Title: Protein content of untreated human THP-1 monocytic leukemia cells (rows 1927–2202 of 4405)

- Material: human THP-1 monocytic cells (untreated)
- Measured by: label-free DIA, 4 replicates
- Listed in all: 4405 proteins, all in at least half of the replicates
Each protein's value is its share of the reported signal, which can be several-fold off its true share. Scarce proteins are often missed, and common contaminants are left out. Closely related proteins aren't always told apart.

1927. MX1, Interferon-induced GTP-binding protein Mx1 [P20591]; 85 ppm
1928. BMS1, Ribosome biogenesis protein BMS1 homolog [Q14692]; 85 ppm
1929. EZH2, Histone-lysine N-methyltransferase EZH2 [Q15910]; 85 ppm
1930. FRY, Protein furry homolog [Q5TBA9]; 85 ppm
1931. DDX20, Probable ATP-dependent RNA helicase DDX20 [Q9UHI6]; 85 ppm
1932. EIF5B, Eukaryotic translation initiation factor 5B [O60841]; 85 ppm
1933. PALM2AKAP2, PALM2-AKAP2 fusion protein [Q9Y2D5]; 85 ppm
1934. URB1, Nucleolar pre-ribosomal-associated protein 1 [O60287]; 84 ppm
1935. ARSA, Arylsulfatase A [P15289]; 84 ppm
1936. PCYOX1, Prenylcysteine oxidase 1 [Q9UHG3]; 84 ppm
1937. MRPL18, Large ribosomal subunit protein uL18m [Q9H0U6]; 84 ppm
1938. PPP3CC, Serine/threonine-protein phosphatase 2B catalytic subunit gamma isoform [P48454]; 84 ppm
1939. STING1, Stimulator of interferon genes protein [Q86WV6]; 84 ppm
1940. NBN, Nibrin [O60934]; 84 ppm
1941. PPOX, Protoporphyrinogen oxidase [P50336]; 84 ppm
1942. PTCD1, Pentatricopeptide repeat-containing protein 1, mitochondrial [O75127]; 84 ppm
1943. PRDX5, Peroxiredoxin-5, mitochondrial [P30044]; 84 ppm
1944. BDH1, D-beta-hydroxybutyrate dehydrogenase, mitochondrial [Q02338]; 84 ppm
1945. CEP135, Centrosomal protein of 135 kDa [Q66GS9]; 83 ppm
1946. POLR2A, DNA-directed RNA polymerase II subunit RPB1 [P24928]; 83 ppm
1947. ETFDH, Electron transfer flavoprotein-ubiquinone oxidoreductase, mitochondrial [Q16134]; 83 ppm
1948. LENG1, Leukocyte receptor cluster member 1 [Q96BZ8]; 83 ppm
1949. AGPS, Alkyldihydroxyacetonephosphate synthase, peroxisomal [O00116]; 83 ppm
1950. NRROS, Transforming growth factor beta activator LRRC33 [Q86YC3]; 83 ppm
1951. FAF2, FAS-associated factor 2 [Q96CS3]; 83 ppm
1952. RWDD4, RWD domain-containing protein 4 [Q6NW29]; 83 ppm
1953. CAPN15, Calpain-15 [O75808]; 83 ppm
1954. TSN, Translin [Q15631]; 83 ppm
1955. SLC4A1AP, Kanadaptin [Q9BWU0]; 83 ppm
1956. VPS33B, Vacuolar protein sorting-associated protein 33B [Q9H267]; 83 ppm
1957. MMTAG2, Multiple myeloma tumor-associated protein 2 [Q9BU76]; 83 ppm
1958. SCO2, Protein SCO2 homolog, mitochondrial [O43819]; 83 ppm
1959. GHITM, Growth hormone-inducible transmembrane protein [Q9H3K2]; 83 ppm
1960. VBP1, Prefoldin subunit 3 [P61758]; 83 ppm
1961. NDUFAF3, NADH dehydrogenase [ubiquinone] 1 alpha subcomplex assembly factor 3 [Q9BU61]; 83 ppm
1962. MED16, Mediator of RNA polymerase II transcription subunit 16 [Q9Y2X0]; 82 ppm
1963. USP25, Ubiquitin carboxyl-terminal hydrolase 25 [Q9UHP3]; 82 ppm
1964. PCCA, Propionyl-CoA carboxylase alpha chain, mitochondrial [P05165]; 82 ppm
1965. OGT, UDP-N-acetylglucosamine--peptide N-acetylglucosaminyltransferase 110 kDa subunit [O15294]; 82 ppm
1966. POM121C, Nuclear envelope pore membrane protein POM 121C [A8CG34]; 82 ppm
1967. SERBP1, SERPINE1 mRNA-binding protein 1 [Q8NC51]; 82 ppm
1968. RELA, Transcription factor p65 [Q04206]; 82 ppm
1969. DDRGK1, DDRGK domain-containing protein 1 [Q96HY6]; 82 ppm
1970. DDAH2, Putative hydrolase DDAH2 [O95865]; 82 ppm
1971. CASP8, Caspase-8 [Q14790]; 82 ppm
1972. SASH3, SAM and SH3 domain-containing protein 3 [O75995]; 82 ppm
1973. NFIC, Nuclear factor 1 C-type [P08651]; 82 ppm
1974. CNP, 2',3'-cyclic-nucleotide 3'-phosphodiesterase [P09543]; 82 ppm
1975. EVI5L, EVI5-like protein [Q96CN4]; 82 ppm
1976. AK4, Adenylate kinase 4, mitochondrial [P27144]; 82 ppm
1977. MPP2, MAGUK p55 subfamily member 2 [Q14168]; 81 ppm
1978. GCLM, Glutamate--cysteine ligase regulatory subunit [P48507]; 81 ppm
1979. GPD1L, Glycerol-3-phosphate dehydrogenase 1-like protein [Q8N335]; 81 ppm
1980. SASS6, Spindle assembly abnormal protein 6 homolog [Q6UVJ0]; 81 ppm
1981. ARAP1, Arf-GAP with Rho-GAP domain, ANK repeat and PH domain-containing protein 1 [Q96P48]; 81 ppm
1982. GOPC, Golgi-associated PDZ and coiled-coil motif-containing protein [Q9HD26]; 81 ppm
1983. LIG1, DNA ligase 1 [P18858]; 81 ppm
1984. GTPBP8, GTP-binding protein 8 [Q8N3Z3]; 81 ppm
1985. IDH3B, Isocitrate dehydrogenase [NAD] subunit beta, mitochondrial [O43837]; 81 ppm
1986. SH3GLB1, Endophilin-B1 [Q9Y371]; 81 ppm
1987. MCCC2, Methylcrotonoyl-CoA carboxylase beta chain, mitochondrial [Q9HCC0]; 81 ppm
1988. C6orf89, Bombesin receptor-activated protein C6orf89 [Q6UWU4]; 81 ppm
1989. PDXP, Chronophin [Q96GD0]; 81 ppm
1990. PNKP, Bifunctional polynucleotide phosphatase/kinase [Q96T60]; 80 ppm
1991. ATP6AP1, V-type proton ATPase subunit S1 [Q15904]; 80 ppm
1992. DERA, Deoxyribose-phosphate aldolase [Q9Y315]; 80 ppm
1993. FUT4, Alpha-(1,3)-fucosyltransferase 4 [P22083]; 80 ppm
1994. RRP9, U3 small nucleolar RNA-interacting protein 2 [O43818]; 80 ppm
1995. NAMPT, Nicotinamide phosphoribosyltransferase [P43490]; 80 ppm
1996. THEMIS2, Protein THEMIS2 [Q5TEJ8]; 80 ppm
1997. KDM5B, Lysine-specific demethylase 5B [Q9UGL1]; 80 ppm
1998. MICAL3, [F-actin]-monooxygenase MICAL3 [Q7RTP6]; 80 ppm
1999. RALY, RNA-binding protein Raly [Q9UKM9]; 80 ppm
2000. MRPL41, Large ribosomal subunit protein mL41 [Q8IXM3]; 80 ppm
2001. CDK9, Cyclin-dependent kinase 9 [P50750]; 80 ppm
2002. BPNT1, 3'(2'),5'-bisphosphate nucleotidase 1 [O95861]; 80 ppm
2003. DIDO1, Death-inducer obliterator 1 [Q9BTC0]; 80 ppm
2004. CDK2, Cyclin-dependent kinase 2 [P24941]; 80 ppm
2005. LCLAT1, Lysocardiolipin acyltransferase 1 [Q6UWP7]; 80 ppm
2006. CYBC1, Cytochrome b-245 chaperone 1 [Q9BQA9]; 80 ppm
2007. FMNL1, Formin-like protein 1 [O95466]; 80 ppm
2008. PDLIM4, PDZ and LIM domain protein 4 [P50479]; 80 ppm
2009. MLLT1, Protein ENL [Q03111]; 80 ppm
2010. NDUFA10, NADH dehydrogenase [ubiquinone] 1 alpha subcomplex subunit 10, mitochondrial [O95299]; 80 ppm
2011. CNK3/IPCEF1/IPCEF1, CNK3/IPCEF1 fusion protein [G9CGD6]; 80 ppm
2012. RRP15, RRP15-like protein [Q9Y3B9]; 79 ppm
2013. USP19, Ubiquitin carboxyl-terminal hydrolase 19 [O94966]; 79 ppm
2014. INTS6, Integrator complex subunit 6 [Q9UL03]; 79 ppm
2015. BAIAP2, BAR/IMD domain-containing adapter protein 2 [Q9UQB8]; 79 ppm
2016. SNX27, Sorting nexin-27 [Q96L92]; 79 ppm
2017. AP2A2, AP-2 complex subunit alpha-2 [O94973]; 79 ppm
2018. EDEM2, ER degradation-enhancing alpha-mannosidase-like protein 2 [Q9BV94]; 79 ppm
2019. PSMA4, Proteasome subunit alpha type-4 [P25789]; 79 ppm
2020. MRPL38, Large ribosomal subunit protein mL38 [Q96DV4]; 79 ppm
2021. SEC14L1, SEC14-like protein 1 [Q92503]; 79 ppm
2022. IQSEC1, IQ motif and SEC7 domain-containing protein 1 [Q6DN90]; 79 ppm
2023. OSBPL3, Oxysterol-binding protein-related protein 3 [Q9H4L5]; 79 ppm
2024. TBRG4, FAST kinase domain-containing protein 4 [Q969Z0]; 79 ppm
2025. DECR1, 2,4-dienoyl-CoA reductase [(3E)-enoyl-CoA-producing], mitochondrial [Q16698]; 79 ppm
2026. CUL3, Cullin-3 [Q13618]; 79 ppm
2027. WDR24, GATOR2 complex protein WDR24 [Q96S15]; 79 ppm
2028. HAUS8, HAUS augmin-like complex subunit 8 [Q9BT25]; 78 ppm
2029. SSH3, Protein phosphatase Slingshot homolog 3 [Q8TE77]; 78 ppm
2030. COQ8A, Atypical kinase COQ8A, mitochondrial [Q8NI60]; 78 ppm
2031. TAF8, Transcription initiation factor TFIID subunit 8 [Q7Z7C8]; 78 ppm
2032. COTL1, Coactosin-like protein [Q14019]; 78 ppm
2033. ZSWIM8, Zinc finger SWIM domain-containing protein 8 [A7E2V4]; 78 ppm
2034. CLTA, Clathrin light chain A [P09496]; 78 ppm
2035. ASAP1, Arf-GAP with SH3 domain, ANK repeat and PH domain-containing protein 1 [Q9ULH1]; 78 ppm
2036. CD2AP, CD2-associated protein [Q9Y5K6]; 78 ppm
2037. HEATR6, HEAT repeat-containing protein 6 [Q6AI08]; 78 ppm
2038. STARD9, StAR-related lipid transfer protein 9 [Q9P2P6]; 78 ppm
2039. DDX54, ATP-dependent RNA helicase DDX54 [Q8TDD1]; 78 ppm
2040. HIBCH, 3-hydroxyisobutyryl-CoA hydrolase, mitochondrial [Q6NVY1]; 78 ppm
2041. OSBPL5, Oxysterol-binding protein-related protein 5 [Q9H0X9]; 78 ppm
2042. TBK1, Serine/threonine-protein kinase TBK1 [Q9UHD2]; 78 ppm
2043. RPA1, Replication protein A 70 kDa DNA-binding subunit [P27694]; 77 ppm
2044. MRI1, Methylthioribose-1-phosphate isomerase [Q9BV20]; 77 ppm
2045. CARM1, Histone-arginine methyltransferase CARM1 [Q86X55]; 77 ppm
2046. GUSB, Beta-glucuronidase [P08236]; 77 ppm
2047. PAPSS2, Bifunctional 3'-phosphoadenosine 5'-phosphosulfate synthase 2 [O95340]; 77 ppm
2048. NF1, Neurofibromin [P21359]; 77 ppm
2049. ZMYND8, MYND-type zinc finger-containing chromatin reader ZMYND8 [Q9ULU4]; 77 ppm
2050. RSU1, Ras suppressor protein 1 [Q15404]; 77 ppm
2051. SLC38A10, Solute carrier family 38 member 10 [Q9HBR0]; 77 ppm
2052. SSR1, Translocon-associated protein subunit alpha [P43307]; 77 ppm
2053. MLEC, Malectin [Q14165]; 77 ppm
2054. GUK1, Guanylate kinase [Q16774]; 77 ppm
2055. DNAAF5, Dynein axonemal assembly factor 5 [Q86Y56]; 77 ppm
2056. FES, Tyrosine-protein kinase Fes/Fps [P07332]; 77 ppm
2057. CHP1, Calcineurin B homologous protein 1 [Q99653]; 77 ppm
2058. SLC12A9, Solute carrier family 12 member 9 [Q9BXP2]; 77 ppm
2059. XAB2, Pre-mRNA-splicing factor SYF1 [Q9HCS7]; 77 ppm
2060. HOXA13/HOXC13, Homeobox protein Hox-A13 [P31271]; 77 ppm
2061. SBF1, Myotubularin-related protein 5 [O95248]; 77 ppm
2062. SBNO1, Protein strawberry notch homolog 1 [A3KN83]; 77 ppm
2063. NCAPD3, Condensin-2 complex subunit D3 [P42695]; 77 ppm
2064. NPLOC4, Nuclear protein localization protein 4 homolog [Q8TAT6]; 77 ppm
2065. HEATR1, HEAT repeat-containing protein 1 [Q9H583]; 77 ppm
2066. NOP56, Nucleolar protein 56 [O00567]; 77 ppm
2067. NUP88, Nuclear pore complex protein Nup88 [Q99567]; 76 ppm
2068. TP53BP1, TP53-binding protein 1 [Q12888]; 76 ppm
2069. POLR3A, DNA-directed RNA polymerase III subunit RPC1 [O14802]; 76 ppm
2070. PIKFYVE, 1-phosphatidylinositol 3-phosphate 5-kinase [Q9Y2I7]; 76 ppm
2071. GMFG, Glia maturation factor gamma [O60234]; 76 ppm, seen in 3 of 4
2072. PRKRA, Interferon-inducible double-stranded RNA-dependent protein kinase activator A [O75569]; 76 ppm
2073. QPCTL, Glutaminyl-peptide cyclotransferase-like protein [Q9NXS2]; 76 ppm
2074. RPA3, Replication protein A 14 kDa subunit [P35244]; 76 ppm
2075. TAF9, Transcription initiation factor TFIID subunit 9 [Q16594]; 76 ppm
2076. CPM, Carboxypeptidase M [P14384]; 76 ppm
2077. TBC1D5, TBC1 domain family member 5 [Q92609]; 76 ppm
2078. ACOT9, Acyl-coenzyme A thioesterase 9, mitochondrial [Q9Y305]; 76 ppm
2079. COX5A, Cytochrome c oxidase subunit 5A, mitochondrial [P20674]; 76 ppm
2080. NT5C, 5'(3')-deoxyribonucleotidase, cytosolic type [Q8TCD5]; 76 ppm
2081. CTPS2, CTP synthase 2 [Q9NRF8]; 76 ppm
2082. HAUS1, HAUS augmin-like complex subunit 1 [Q96CS2]; 76 ppm
2083. NCOA6, Nuclear receptor coactivator 6 [Q14686]; 76 ppm
2084. RILPL2, RILP-like protein 2 [Q969X0]; 76 ppm
2085. FGGY, FGGY carbohydrate kinase domain-containing protein [Q96C11]; 76 ppm
2086. POLDIP2, Polymerase delta-interacting protein 2 [Q9Y2S7]; 76 ppm
2087. PITRM1, Presequence protease, mitochondrial [Q5JRX3]; 75 ppm
2088. CASC3, Protein CASC3 [O15234]; 75 ppm
2089. SYNGR1, Synaptogyrin-1 [O43759]; 75 ppm
2090. NSFL1C, NSFL1 cofactor p47 [Q9UNZ2]; 75 ppm
2091. ADD3, Gamma-adducin [Q9UEY8]; 75 ppm
2092. COG1, Conserved oligomeric Golgi complex subunit 1 [Q8WTW3]; 75 ppm
2093. ANKLE2, Ankyrin repeat and LEM domain-containing protein 2 [Q86XL3]; 75 ppm
2094. NME3, Nucleoside diphosphate kinase 3 [Q13232]; 75 ppm
2095. SAP130, Histone deacetylase complex subunit SAP130 [Q9H0E3]; 75 ppm
2096. LRRC41, Leucine-rich repeat-containing protein 41 [Q15345]; 75 ppm
2097. SLAIN2, SLAIN motif-containing protein 2 [Q9P270]; 75 ppm
2098. PDS5A, Sister chromatid cohesion protein PDS5 homolog A [Q29RF7]; 74 ppm
2099. CLPB, Mitochondrial disaggregase [Q9H078]; 74 ppm
2100. RABGAP1, Rab GTPase-activating protein 1 [Q9Y3P9]; 74 ppm
2101. RASA3, Ras GTPase-activating protein 3 [Q14644]; 74 ppm
2102. TARS2, Threonine--tRNA ligase, mitochondrial [Q9BW92]; 74 ppm
2103. FBXW11, F-box/WD repeat-containing protein 11 [Q9UKB1]; 74 ppm
2104. NAGK, N-acetyl-D-glucosamine kinase [Q9UJ70]; 74 ppm
2105. INCENP, Inner centromere protein [Q9NQS7]; 74 ppm
2106. TRMT2A, tRNA (uracil-5-)-methyltransferase homolog A [Q8IZ69]; 74 ppm
2107. UPF2, Regulator of nonsense transcripts 2 [Q9HAU5]; 74 ppm
2108. LTV1, Protein LTV1 homolog [Q96GA3]; 74 ppm
2109. ACAD8, Isobutyryl-CoA dehydrogenase, mitochondrial [Q9UKU7]; 74 ppm
2110. HDDC2, 5'-deoxynucleotidase HDDC2 [Q7Z4H3]; 74 ppm
2111. TMEM94, Transmembrane protein 94 [Q12767]; 74 ppm
2112. NIPBL, Nipped-B-like protein [Q6KC79]; 74 ppm
2113. PSMB10, Proteasome subunit beta type-10 [P40306]; 74 ppm
2114. STIL, SCL-interrupting locus protein [Q15468]; 74 ppm
2115. RDH14, Retinol dehydrogenase 14 [Q9HBH5]; 74 ppm
2116. STIM1, Stromal interaction molecule 1 [Q13586]; 74 ppm
2117. DIAPH2, Protein diaphanous homolog 2 [O60879]; 74 ppm
2118. ASCC2, Activating signal cointegrator 1 complex subunit 2 [Q9H1I8]; 74 ppm
2119. DNAJC10, DnaJ homolog subfamily C member 10 [Q8IXB1]; 74 ppm
2120. UAP1L1, UDP-N-acetylhexosamine pyrophosphorylase-like protein 1 [Q3KQV9]; 74 ppm
2121. COPG2, Coatomer subunit gamma-2 [Q9UBF2]; 73 ppm
2122. GPKOW, G-patch domain and KOW motifs-containing protein [Q92917]; 73 ppm
2123. SCCPDH, Saccharopine dehydrogenase-like oxidoreductase [Q8NBX0]; 73 ppm
2124. STAT3, Signal transducer and activator of transcription 3 [P40763]; 73 ppm
2125. USP9X, Ubiquitin carboxyl-terminal hydrolase 9X [Q93008]; 73 ppm
2126. IFT74, Intraflagellar transport protein 74 homolog [Q96LB3]; 73 ppm, seen in 3 of 4
2127. AP3S2, AP-3 complex subunit sigma-2 [P59780]; 73 ppm
2128. ABCB7, Iron-sulfur clusters transporter ABCB7, mitochondrial [O75027]; 73 ppm
2129. PCF11, Pre-mRNA cleavage complex 2 protein Pcf11 [O94913]; 73 ppm
2130. MACO1, Macoilin [Q8N5G2]; 73 ppm
2131. TERF2, Telomeric repeat-binding factor 2 [Q15554]; 73 ppm
2132. ATXN2, Ataxin-2 [Q99700]; 73 ppm
2133. HAUS5, HAUS augmin-like complex subunit 5 [O94927]; 73 ppm
2134. NOL4L, Nucleolar protein 4-like [Q96MY1]; 73 ppm
2135. DOCK6, Dedicator of cytokinesis protein 6 [Q96HP0]; 73 ppm
2136. TBCE, Tubulin-specific chaperone E [Q15813]; 73 ppm
2137. AMPD3, AMP deaminase 3 [Q01432]; 73 ppm
2138. LSS, Lanosterol synthase [P48449]; 73 ppm
2139. CD33, Myeloid cell surface antigen CD33 [P20138]; 73 ppm
2140. AKR1A1, Aldo-keto reductase family 1 member A1 [P14550]; 73 ppm
2141. MTRR, Methionine synthase reductase [Q9UBK8]; 72 ppm
2142. BRCC3, Lys-63-specific deubiquitinase BRCC36 [P46736]; 72 ppm
2143. PPA2, Inorganic pyrophosphatase 2, mitochondrial [Q9H2U2]; 72 ppm
2144. ANAPC5, Anaphase-promoting complex subunit 5 [Q9UJX4]; 72 ppm
2145. ARMC10, Armadillo repeat-containing protein 10 [Q8N2F6]; 72 ppm
2146. CHD8, Chromodomain-helicase-DNA-binding protein 8 [Q9HCK8]; 72 ppm
2147. BAX, Apoptosis regulator BAX [Q07812]; 72 ppm
2148. QSOX1, Sulfhydryl oxidase 1 [O00391]; 72 ppm
2149. CSTF2T, Cleavage stimulation factor subunit 2 tau variant [Q9H0L4]; 72 ppm
2150. EXOC4, Exocyst complex component 4 [Q96A65]; 72 ppm
2151. NELFA, Negative elongation factor A [Q9H3P2]; 72 ppm
2152. PHRF1, PHD and RING finger domain-containing protein 1 [Q9P1Y6]; 72 ppm
2153. NAB2, NGFI-A-binding protein 2 [Q15742]; 72 ppm
2154. RABGGTA, Geranylgeranyl transferase type-2 subunit alpha [Q92696]; 72 ppm
2155. SLTM, SAFB-like transcription modulator [Q9NWH9]; 72 ppm
2156. INF2, Inverted formin-2 [Q27J81]; 72 ppm
2157. LYPLA1, Acyl-protein thioesterase 1 [O75608]; 72 ppm
2158. HGH1, Protein HGH1 homolog [Q9BTY7]; 72 ppm
2159. BLMH, Bleomycin hydrolase [Q13867]; 72 ppm
2160. SYK, Tyrosine-protein kinase SYK [P43405]; 71 ppm
2161. NOP9, Nucleolar protein 9 [Q86U38]; 71 ppm
2162. KBTBD11, Kelch repeat and BTB domain-containing protein 11 [O94819]; 71 ppm
2163. THOC7, THO complex subunit 7 [Q6I9Y2]; 71 ppm
2164. NCR3LG1, Natural cytotoxicity triggering receptor 3 ligand 1 [Q68D85]; 71 ppm, seen in 3 of 4
2165. ZC3H14, Zinc finger CCCH domain-containing protein 14 [Q6PJT7]; 71 ppm
2166. MNDA, Myeloid cell nuclear differentiation antigen [P41218]; 71 ppm
2167. MTMR1, Phosphatidylinositol-3-phosphate phosphatase MTMR1 [Q13613]; 71 ppm
2168. MAPKAPK2, MAP kinase-activated protein kinase 2 [P49137]; 71 ppm
2169. NPTN, Neuroplastin [Q9Y639]; 71 ppm
2170. ZC3H13, Zinc finger CCCH domain-containing protein 13 [Q5T200]; 71 ppm
2171. DCAF1, DDB1- and CUL4-associated factor 1 [Q9Y4B6]; 71 ppm
2172. CD276, CD276 antigen [Q5ZPR3]; 71 ppm
2173. SYTL1, Synaptotagmin-like protein 1 [Q8IYJ3]; 71 ppm
2174. GORASP2, Golgi reassembly-stacking protein 2 [Q9H8Y8]; 71 ppm
2175. ELP1, Elongator complex protein 1 [O95163]; 71 ppm
2176. CIP2A, Protein CIP2A [Q8TCG1]; 71 ppm
2177. WDR41, WD repeat-containing protein 41 [Q9HAD4]; 71 ppm
2178. PSMC4, 26S proteasome regulatory subunit 6B [P43686]; 71 ppm
2179. PSMD5, 26S proteasome non-ATPase regulatory subunit 5 [Q16401]; 71 ppm
2180. ATXN3, Ataxin-3 [P54252]; 71 ppm
2181. SYNRG, Synergin gamma [Q9UMZ2]; 71 ppm
2182. TLE4, Transducin-like enhancer protein 4 [Q04727]; 70 ppm
2183. FAM3C, Protein FAM3C [Q92520]; 70 ppm
2184. STAT2, Signal transducer and activator of transcription 2 [P52630]; 70 ppm
2185. POGZ, Pogo transposable element with ZNF domain [Q7Z3K3]; 70 ppm
2186. POLD3, DNA polymerase delta subunit 3 [Q15054]; 70 ppm
2187. SNUPN, Snurportin-1 [O95149]; 70 ppm
2188. ABCD1, ATP-binding cassette sub-family D member 1 [P33897]; 70 ppm
2189. LYN, Tyrosine-protein kinase Lyn [P07948]; 70 ppm
2190. XPOT, Exportin-T [O43592]; 70 ppm
2191. CLSTN1, Calsyntenin-1 [O94985]; 70 ppm
2192. HSD17B10, 3-hydroxyacyl-CoA dehydrogenase type-2 [Q99714]; 70 ppm
2193. GPAA1, GPI-anchor transamidase component GPAA1 [O43292]; 70 ppm
2194. SNX1, Sorting nexin-1 [Q13596]; 70 ppm
2195. MTFR2, Mitochondrial fission regulator 2 [Q6P444]; 70 ppm
2196. TGFB1, Transforming growth factor beta-1 proprotein [P01137]; 70 ppm
2197. BICD2, Protein bicaudal D homolog 2 [Q8TD16]; 70 ppm
2198. PRMT7, Protein arginine N-methyltransferase 7 [Q9NVM4]; 70 ppm
2199. ADPGK, ADP-dependent glucokinase [Q9BRR6]; 70 ppm
2200. GPATCH4, G patch domain-containing protein 4 [Q5T3I0]; 70 ppm
2201. SPG11, Spatacsin [Q96JI7]; 70 ppm
2202. SLC25A19, Mitochondrial thiamine pyrophosphate carrier [Q9HC21]; 70 ppm